Title: Homo sapiens SEPHS2, Selenide, water dikinase 2 (entries 1 to 160 of 321)

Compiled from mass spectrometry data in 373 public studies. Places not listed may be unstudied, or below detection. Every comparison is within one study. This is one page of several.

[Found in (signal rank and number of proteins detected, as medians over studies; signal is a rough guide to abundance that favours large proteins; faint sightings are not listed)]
- kidney tubules	no. 600 of 5000 (1 study)
- primary hepatocytes	no. 710 of 4900 (3 studies, 650 to 1000)
- germinal vesicle oocytes	no. 870 of 6000 (1 study)
- blastocyst	no. 910 of 5800 (1 study)
- pancreas	no. 1100 of 6200 (3 studies, 920 to 2500)
- 2-cell embryo	no. 1300 of 6100 (1 study)
- jejunal enterocytes	no. 1400 of 6200 (1 study)
- liver	no. 1300 of 4800 (18 studies, middle half 1000 to 1500)
- hepatocytes	no. 1200 of 3800 (6 studies, 850 to 1600)
- jejunal mucosa	no. 1600 of 6400 (1 study)
- choroid plexus organoids	no. 1700 of 6300 (1 study)
- oocytes	no. 950 of 1900 (1 study)
- prostate cancer organoids	no. 2000 of 7100 (1 study)
- MV4-11 cells	no. 2000 of 7400 (3 studies, 1900 to 4300)
- bile	no. 1100 of 2000 (2 studies, 920 to 1300)
- rectal cancer	no. 1500 of 4000 (1 study)
- AGS cells	no. 2000 of 6500 (2 studies, 920 to 3100)
- colon goblet cells	no. 2100 of 6800 (1 study)
- UPMD2 cells	no. 1500 of 3200 (1 study)
- liver spheroids	no. 1600 of 3700 (2 studies, 1000 to 2300)
- kidney	no. 1700 of 3900 (5 studies, 1200 to 2000)
- intestine	no. 1400 of 2600 (1 study)
- Merkel cell carcinoma xenograft tumor (Homo sapiens with Mus musculus)	no. 2900 of 11000 (1 study)
- blood platelets	no. 1800 of 4100 (1 study)
- hepatocyte spheroids	no. 1600 of 3200 (3 studies, 1200 to 1800)
- UPMM2 cells	no. 1600 of 3000 (1 study)
- exocrine pancreas parenchyma	no. 2200 of 5900 (1 study)
- exocrine pancreas	no. 2400 of 6700 (1 study)
- KM12C cells	no. 2400 of 6800 (1 study)
- Calu-3 cells (Homo sapiens with Severe acute respiratory syndrome coronavirus 2)	no. 2500 of 7400 (3 studies, 2200 to 5100)
- kidney tubulointerstitium	no. 2400 of 6800 (1 study)
- bronchoalveolar lavage fluid	no. 2000 of 4600 (1 study)
- UPMM3 cells	no. 1700 of 3200 (1 study)
- HSB-2 cells	no. 1700 of 3300 (1 study)
- intestinal organoid monolayers (Homo sapiens with microbial community)	no. 2500 of 6300 (1 study)
- naive T cells	no. 2300 of 5400 (1 study)
- Ramos cells	no. 2600 of 6700 (2 studies, 2200 to 2900)
- tumor	no. 2500 of 6200 (1 study)
- blood neutrophils	no. 2000 of 4000 (4 studies, 1400 to 3300)
- MOLM-13 cells	no. 2500 of 5800 (3 studies, 1500 to 3900)
- memory T cells	no. 2400 of 5500 (1 study)
- kidney cortex	no. 2600 of 6200 (1 study)
- melanoma tumor	no. 1700 of 2700 (1 study)
- naive pluripotent stem cells	no. 2200 of 4300 (1 study)
- metastatic pancreatic ductal adenocarcinoma tumor	no. 2800 of 7000 (1 study)
- cerebral organoids	no. 2800 of 6900 (2 studies, 2100 to 3600)
- prostate tumor orthograft (Homo sapiens with Mus musculus)	no. 1900 of 3000 (1 study)
- neutrophils	no. 2200 of 3900 (2 studies, 1900 to 2400)
- pancreatic duct-like organoids	no. 2500 of 5200 (2 studies)
- Huh7 xenograft tumor (Homo sapiens with Mus musculus)	no. 2300 of 4400 (1 study)
- SET-2 cells	no. 2700 of 5900 (1 study)
- Caco-2 cells (Homo sapiens with Severe acute respiratory syndrome coronavirus 2)	no. 2400 of 4900 (1 study)
- A2780 cells	no. 3000 of 7600 (2 studies, 2000 to 4100)
- Caco-2 cells	no. 2200 of 3900 (2 studies, 1700 to 2700)
- head and neck squamous cell carcinoma tumor	no. 3400 of 9200 (1 study)
- colorectal adenoma	no. 2800 of 6300 (2 studies, 2400 to 3200)
- lung	no. 3500 of 9800 (2 studies, 2900 to 4200)
- peripheral blood leukocytes	no. 2300 of 4100 (1 study)
- mammary epithelial and breast cancer cell lines	no. 2300 of 4300 (1 study)
- ovarian tumor	no. 3100 of 7300 (3 studies, 2900 to 3600)
- MCF7 and T47D cells	no. 3100 of 7400 (1 study)
- UT-7 cells	no. 2800 of 5900 (1 study)
- pancreatic stroma	no. 2700 of 5300 (1 study)
- VL-17A cells	no. 2900 of 6100 (1 study)
- KM12SM cells	no. 3000 of 6700 (1 study)
- pancreatic tumor	no. 3400 of 8200 (2 studies, 2800 to 4000)
- CD4+CCR6+ T cells	no. 2600 of 5000 (1 study)
- regulatory T cells	no. 2100 of 3100 (1 study)
- pancreatic islets	no. 2800 of 5800 (2 studies, 1800 to 3900)
- melanoma	no. 3200 of 7300 (3 studies, 3200 to 4200)
- colorectal tumor	no. 3400 of 8000 (2 studies, 2700 to 4100)
- KCNR cells	no. 3500 of 8700 (1 study)
- monocyte-derived macrophages	no. 2900 of 5800 (5 studies, 2300 to 4000)
- conventional CD4+ T cells	no. 2100 of 3000 (1 study)
- Mast97 cells	no. 3600 of 8700 (1 study)
- colon organoids	no. 3300 of 7500 (1 study)
- lung tumor	no. 3000 of 5900 (2 studies, 2800 to 3100)
- MAST109 cells	no. 3600 of 8700 (1 study)
- WaGa cells (Homo sapiens with Merkel cell polyomavirus)	no. 2400 of 4000 (1 study)
- Huh7 cells (Homo sapiens with SARS coronavirus)	no. 3100 of 6500 (1 study)
- liver metastasis	no. 3300 of 7000 (1 study)
- NCI-H2030 cells	no. 3100 of 6200 (1 study)
- HL-60 cells	no. 2600 of 4500 (2 studies, 1800 to 3500)
- SK-MEL-28 cells	no. 4100 of 11000 (1 study)
- colon	no. 2700 of 4600 (4 studies, 1600 to 3800)
- 22Rv1 cells	no. 3300 of 7000 (2 studies, 2100 to 4500)
- prostate cancer cells	no. 3900 of 9600 (1 study)
- trophectoderm-like cells	no. 3600 of 8600 (1 study)
- bone marrow plasma cells	no. 2500 of 3900 (1 study)
- THP-1 macrophages	no. 2900 of 5200 (6 studies, 2000 to 4100)
- MM1 cells	no. 3000 of 5900 (1 study)
- HepG2 cells	no. 3400 of 7200 (15 studies, middle half 2500 to 4500)
- MM6 cells	no. 3100 of 5900 (1 study)
- RC-K8 cells	no. 3500 of 7800 (1 study)
- ALL-SIL cells	no. 2300 of 3300 (1 study)
- LP-1 cells	no. 3600 of 8100 (1 study)
- AML cells	no. 3300 of 6600 (1 study)
- breast tumor	no. 2800 of 4700 (4 studies, 1600 to 3500)
- skin organoid epidermis	no. 3400 of 7100 (1 study)
- low-grade serous ovarian carcinoma cell lines	no. 3000 of 5500 (1 study)
- PEER cells	no. 2400 of 3400 (1 study)
- PL-21 cells	no. 3100 of 5700 (1 study)
- C3A cells	no. 2400 of 3400 (1 study)
- skin tumor	no. 3300 of 6500 (1 study)
- MEG-01 cells	no. 3500 of 7300 (2 studies, 3200 to 3900)
- pancreatic neuroendocrine neoplasm	no. 3500 of 7000 (1 study)
- SW620 cells	no. 3500 of 6800 (1 study)
- peripheral blood mononuclear cells	no. 3200 of 5900 (2 studies, 2600 to 3900)
- BT-474 cells	no. 3200 of 5800 (4 studies, 2400 to 3700)
- HEK293T cells	no. 3500 of 6700 (16 studies, middle half 2900 to 4300)
- MCF-7 cells	no. 3400 of 6600 (15 studies, middle half 2400 to 3900)
- LS1034 cells	no. 3800 of 7900 (1 study)
- THP-1 cells	no. 3300 of 6000 (8 studies, middle half 2900 to 3900)
- OCI-AML2 cells	no. 3100 of 5200 (2 studies, 2000 to 4100)
- OCI-AML3 cells	no. 2900 of 4500 (2 studies, 1700 to 4000)
- LS180 cells	no. 4500 of 11000 (1 study)
- A375 cells	no. 3900 of 8000 (5 studies, 3100 to 5600)
- K562 cells	no. 3600 of 6900 (11 studies, middle half 3400 to 4100)
- PANC-1 cells	no. 4000 of 8600 (1 study)
- HEK293 cells	no. 3700 of 7100 (16 studies, middle half 3300 to 4600)
- intestinal epithelial cell monolayers	no. 3200 of 5500 (1 study)
- SK-N-BE(2) cells	no. 3800 of 7600 (1 study)
- RKO cells	no. 3600 of 6600 (2 studies, 2900 to 4200)
- Jurkat cells	no. 3600 of 6800 (5 studies, 2500 to 4400)
- lymphoma cell lines	no. 4200 of 9100 (1 study)
- iPSC-derived dopaminergic neurons	no. 4100 of 8800 (1 study)
- transplanted colon organoids	no. 3000 of 4700 (1 study)
- Huh7 cells	no. 3900 of 7700 (6 studies, 3000 to 4900)
- HepAD38 cells	no. 2900 of 4400 (1 study)
- blood outgrowth endothelial cells	no. 4000 of 8300 (1 study)
- Hep3B2.1-7 cells	no. 3600 of 6600 (1 study)
- iPSC-derived endothelial cells	no. 3700 of 6700 (1 study)
- LNCaP cells	no. 3500 of 6300 (3 studies, 2100 to 4100)
- neurons	no. 3400 of 5800 (1 study)
- heart	no. 3000 of 4400 (1 study)
- telencephalic organoids	no. 3500 of 5900 (1 study)
- cardiac endothelial cells	no. 4100 of 8400 (1 study)
- ME-1 cells	no. 3400 of 5800 (1 study)
- Mono-Mac-6 cells	no. 3500 of 6000 (1 study)
- SK-BR-3 cells	no. 3400 of 5700 (2 studies, 3000 to 3800)
- embryoid bodies	no. 4400 of 9500 (1 study)
- iPSC-derived macrophages	no. 3700 of 6400 (2 studies, 2300 to 5000)
- liver endothelial cells	no. 4200 of 8400 (1 study)
- U1 cells (Homo sapiens with Human immunodeficiency virus 1)	no. 3700 of 6400 (1 study)
- lung endothelial cells	no. 4200 of 8500 (1 study)
- iPSC-derived cardiomyocytes	no. 4300 of 8600 (2 studies, 3600 to 4900)
- OPM-2 cells	no. 4200 of 8100 (1 study)
- organotypic epidermis	no. 3800 of 6700 (1 study)
- iPSC-derived microglia	no. 3800 of 6700 (2 studies, 3700 to 4000)
- SIG-M5 cells	no. 3600 of 5800 (1 study)
- cardiac organoids	no. 3800 of 6600 (1 study)
- A549-ACE2 cells	no. 3400 of 5100 (1 study)
- U-937 cells	no. 3600 of 5800 (3 studies, 2400 to 4000)
- HT-29 cells	no. 4600 of 9400 (2 studies)
- ML-2 cells	no. 3600 of 5800 (1 study)
- PC-3 cells	no. 4000 of 7200 (2 studies, 3800 to 4200)
- HAP1 cells	no. 4000 of 7000 (5 studies, 3400 to 6000)
- BT-549 cells	no. 4100 of 7500 (1 study)
- SKM-1 cells	no. 3700 of 6000 (1 study)
- 1321N1 cells	no. 5000 of 11000 (1 study)